Bacillus subtilis yhaH Uncharacterized membrane protein YhaH

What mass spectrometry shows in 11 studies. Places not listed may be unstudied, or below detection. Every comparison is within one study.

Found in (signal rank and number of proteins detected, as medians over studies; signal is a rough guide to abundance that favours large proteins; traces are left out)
- spores and germinating cells; rank 450 of 1500 (1 study)
- cultured cells; rank 510 of 1700 (6 studies, 190 to 1100)
- pellicle biofilm; rank 790 of 2500 (1 study)
- spores; rank 730 of 1300 (1 study)

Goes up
- Bacillus subtilis strain 168 (KM0) cells grown in mineral salt medium | 75 g/L surfactin (10 min) vs untreated | 1.8× (n=3)
- cytosolic proteins of Bacillus subtilis 168 trp+ grown in Belitsky minimal medium | 1 mM diamide for 1 h vs untreated control | 3× (n=3)
- Bacillus subtilis PY79 wild-type cells | 3% ethanol (60 min) vs untreated | 6.1× (n=3)
- Bacillus subtilis PY79 cells with clean deletion of rsbRA-rsbS and all other stressosome components | 3% ethanol (60 min) vs untreated, in stressosome deletion strain | 6.4× (n=3)
- Bacillus subtilis PY79 cells with stop codons in rsbRA and rsbS and deletion of other stressosome components | 3% ethanol (60 min) vs untreated, in rsbRA/rsbS stop-codon strain | 10× (n=3)
- Bacillus subtilis cultures grown in LB medium at 37 °C | 60 min at 54 °C vs before heat shock, ymcA deletion | 1.9× (n=3)
- Bacillus subtilis 168 cells grown in LB | transition phase vs late exponential phase, wild type | 1.8× (n=4)
- Bacillus subtilis 168 cells grown in LB | transition phase vs late exponential phase, ymcA deletion | 1.9× (n=4)

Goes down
- crude membrane fraction of Bacillus subtilis 168 carrying pRAG3::isaA grown in LB medium | subtilin-induced IsaA production (2 h) vs non-induced | quantified only in non-induced (n=3)
- Bacillus subtilis 168 cells grown in LB | ymcA deletion vs wild type, late exponential phase | 2.4× (n=4)
- Bacillus subtilis 168 cells grown in LB | ymcA deletion vs (p)ppGpp0 parent, late exponential phase | 1.8× (n=4)